Homo sapiens Integrin beta-like protein 1 (ITGBL1)

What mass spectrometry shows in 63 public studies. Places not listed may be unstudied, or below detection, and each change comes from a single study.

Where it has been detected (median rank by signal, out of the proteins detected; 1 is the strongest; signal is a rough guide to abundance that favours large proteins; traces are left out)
- NP/inner annulus fibrosus  no. 360 of 990 (1 study)
- inner annulus fibrosus  no. 350 of 970 (1 study)
- nucleus pulposus  no. 360 of 830 (1 study)
- aqueous humor  no. 490 of 1100 (3 studies, 370 to 640)
- outer annulus fibrosus  no. 640 of 1500 (1 study)
- cerebrospinal fluid  no. 650 of 1300 (4 studies, 540 to 920)
- tear fluid  no. 940 of 2100 (2 studies, 870 to 1000)
- bone marrow mesenchymal stromal cells  no. 1700 of 5800 (1 study)
- aortic smooth muscle cells  no. 1800 of 5300 (1 study)
- HPAC cells  no. 1500 of 2400 (1 study)
- dermal fibroblasts  no. 2300 of 5900 (3 studies, 940 to 3400)
- mesenchymal stem cells  no. 2700 of 6900 (2 studies, 2700 to 2800)
- synovial fibroblasts  no. 2600 of 6000 (1 study)
- myotubes  no. 1800 of 2500 (1 study)
- aortic valve  no. 2300 of 3800 (1 study)
- 3D bone model  no. 2200 of 3300 (1 study)
- valve interstitial cells  no. 3500 of 7600 (1 study)
- skin fibroblasts  no. 3500 of 7300 (2 studies, 2300 to 4600)
- fibroblasts (Homo sapiens with Murine respirovirus)  no. 3500 of 7300 (1 study)
- fibroblasts  no. 3500 of 7300 (1 study)
- carotid atherosclerotic plaque  no. 2900 of 4400 (1 study)
- HFFF-TERT fibroblasts (Homo sapiens with human cytomegalovirus)  no. 3800 of 7300 (1 study)
- pancreatic tumor  no. 4100 of 8200 (2 studies, 3300 to 4900)
- HaCaT cells  no. 3900 of 6600 (1 study)
- hepatic stellate cells  no. 4300 of 6400 (1 study)
- HaCaT cells (Homo sapiens with Human alphaherpesvirus 1)  no. 4400 of 6600 (1 study)
- thoracic aorta  no. 4600 of 6800 (1 study)
- HT-1080 cells  no. 5600 of 8900 (1 study)

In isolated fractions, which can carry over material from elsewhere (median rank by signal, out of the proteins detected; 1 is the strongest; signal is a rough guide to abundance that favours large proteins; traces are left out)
- ASC52telo cells, extracellular vesicles  no. 53 of 3700 (1 study)
- adipose-derived stem cells, culture medium  no. 52 of 700 (1 study)
- bone marrow mesenchymal stromal cells, culture medium  no. 92 of 1900 (1 study)
- mesenchymal stromal cells, extracellular vesicles  no. 110 of 2200 (1 study)
- stem cells from human exfoliated deciduous teeth, culture medium  no. 140 of 2100 (1 study)
- myotubes, culture medium  no. 190 of 2500 (1 study)
- dental pulp stem cells, culture medium  no. 200 of 2300 (1 study)
- pancreatic stellate cells, culture medium  no. 150 of 1100 (1 study)
- adipocytes, culture medium  no. 180 of 1600 (1 study)
- aorta, anion exchange early peak  no. 160 of 1200 (1 study)
- bone marrow mesenchymal stem cells, culture medium  no. 150 of 760 (2 studies, 120 to 190)
- mesenchymal stem cells, culture medium  no. 210 of 950 (1 study)
- fibroblasts, culture medium  no. 360 of 1300 (1 study)
- HaCaT cells, culture medium  no. 370 of 1300 (1 study)
- 3D bone model, culture medium  no. 520 of 2300 (1 study)
- PANC-1 cells, culture medium  no. 460 of 1600 (1 study)
- cancer-associated fibroblasts, culture medium  no. 1000 of 4100 (1 study)
- colorectal cancer cell lines, culture medium  no. 1000 of 4100 (1 study)

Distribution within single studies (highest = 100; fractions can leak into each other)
- pleura cancer cell lines 100, central nervous system cancer cell lines 65, esophagus cancer cell lines 18, pancreas cancer cell lines 18, down to endometrium cancer cell lines 4
- HCC1937 cells 100, BT-549 cells 26, HCC1187 cells 16, HCC1569 cells 14, down to SK-BR-3 cells 9
- cancer-associated fibroblasts culture medium 100, colorectal cancer cell lines culture medium 81, lung cancer cell lines culture medium 27, pancreatic cancer cell lines culture medium 18
- fractions of aorta: anion exchange early peak 100, whole extract 5, anion exchange late peak 1

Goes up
- osteogenic induction for 14 days vs growth medium (day 0), mock control cells — human ASC/TERT1 adipose-derived mesenchymal stem cells carrying an empty vector — 4.5× (n=3)
- osteogenic induction for 14 days vs growth medium (day 0), control shRNA cells — human ASC/TERT1 adipose-derived mesenchymal stem cells carrying a control shRNA vector — 3.1× (n=3)
- TGFb1 (20 ng/ml, 5 h) vs untreated, both with control siRNA — conditioned medium of immortalized Duchenne muscular dystrophy human myotubes — 3.1× (n=3)
- TGFb1 (20 ng/ml, 5 h) vs untreated, both with SETDB1 knockdown — conditioned medium of immortalized Duchenne muscular dystrophy human myotubes — 2.4× (n=3)
- palbociclib 6 days vs 2 days — human RPE1 cells arrested in G1 with palbociclib — 1.7× (n=3)
- aging vs control — human WI-38 fibroblast cells — 2.3×

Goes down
- HSL siRNA knockdown vs control GFP siRNA — conditioned medium of human adipocytes differentiated in culture from adipose-derived stem cells — 3.3× (n=8)
- Torin plus CK2 inhibitor vs Torin alone — cultured human cells (FamC set) — 1.5× (n=4)
- P2 + P5 peptides vs untreated — secreted proteins in serum-free culture supernatant of primary human dermal fibroblasts — quantified only in control (n=3)
- HSV-1 infection 36 h vs 0 h — human gingival fibroblasts cultured in vitro — 1.5× (n=3)
- HSV-1 infection 48 h vs 0 h — human gingival fibroblasts cultured in vitro — 1.6× (n=3)
- HSV-1 infection 72 h vs 0 h — human gingival fibroblasts cultured in vitro — 1.6× (n=3)
- vaccinia virus 12 h vs 18 h mock — human HFFF-TERT fibroblasts — 1.5× (n=3)
- vaccinia virus 18 h vs 18 h mock — human HFFF-TERT fibroblasts — 1.7× (n=3)
- MVA infection (4 h) vs mock-infected — human HFFF-TERT telomerase-immortalised foreskin fibroblasts — 2.3× (n=2)
- MVA infection (8 h) vs mock-infected — human HFFF-TERT telomerase-immortalised foreskin fibroblasts — 2.7× (n=2)
- MVA infection (12 h) vs mock-infected — human HFFF-TERT telomerase-immortalised foreskin fibroblasts — 2.9× (n=2)
- MVA infection (18 h) vs mock-infected — human HFFF-TERT telomerase-immortalised foreskin fibroblasts — 2.7× (n=2)
- MVA infection with cytosine arabinoside (18 h) vs mock-infected — human HFFF-TERT telomerase-immortalised foreskin fibroblasts — 3.1× (n=2)
- iPSC 201B7 vs parental dermal fibroblasts — human induced pluripotent stem cells 201B7 vs human dermal fibroblasts HDF1388 in culture — quantified only in Fibroblasts (n=3)
- TGF-β1 vs untreated — conditioned medium of human LX-2 hepatic stellate cell line — 1.6× (n=4)
- SETDB1 knockdown vs control siRNA, both with TGFb1 — conditioned medium of immortalized Duchenne muscular dystrophy human myotubes — 1.9× (n=3)
- RMC-7977 (168 h) vs DMSO — human PANC-1 pancreatic cancer cells — 1.6× (n=3)
- compound T (48 h) vs DMSO — human PC3 cells — 2.1× (n=3)
- enlarged cells vs contact-inhibited cells, both in palbociclib for 6 days — human RPE1 cells arrested in G1 with palbociclib — 3× (n=3)
- 10 µM TBBPS vs DMSO (4 days) — in vitro differentiated human SGBS adipocytes — 1.6× (n=4)
- rosiglitazone vs DMSO (8 days) — in vitro differentiated human SGBS adipocytes — 1.6× (n=3)
- 10 µM TBBPS vs DMSO (8 days) — in vitro differentiated human SGBS adipocytes — 2.8× (n=4)
- 10 µM TCBPS vs DMSO (8 days) — in vitro differentiated human SGBS adipocytes — 1.7× (n=4)

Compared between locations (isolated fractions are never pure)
- anion exchange early peak vs protein extract — guanidine-HCl extracts of thoracic aortic aneurysm tissue from patients — 20× higher (n=3)
- anion exchange late peak vs early peak — guanidine-HCl extracts of thoracic aortic aneurysm tissue from patients — 84× lower (n=3)
- subacromial bursa vs supraspinatus tendon — Homo sapiens — 2.6× lower (n=7)
- fibroblast-like synoviocytes vs mesenchymal stromal cells — Homo sapiens — 2.6× lower (n=5)